Title: cDNA FLJ59630, highly similar to Growth hormone-inducible transmembrane protein (B4DPG9) in Homo sapiens

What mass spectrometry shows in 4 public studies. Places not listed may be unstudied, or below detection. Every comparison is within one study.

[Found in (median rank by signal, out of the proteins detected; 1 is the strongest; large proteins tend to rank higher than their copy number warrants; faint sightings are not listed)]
- craniopharyngioma | #920 of 5300 (1 study)
- gingival fibroblasts (Homo sapiens with Human alphaherpesvirus 1) | #1400 of 5200 (1 study)
- T2 cells | #2000 of 4700 (1 study)
- coronary artery smooth muscle cells | #2300 of 3400 (1 study)

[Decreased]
- human gingival fibroblasts cultured in vitro | HSV-1 infection 36 h vs 0 h | 1.5-fold (n=3)
- human gingival fibroblasts cultured in vitro | HSV-1 infection 48 h vs 0 h | 1.5-fold (n=3)
- human gingival fibroblasts cultured in vitro | HSV-1 infection 72 h vs 0 h | 1.6-fold (n=3)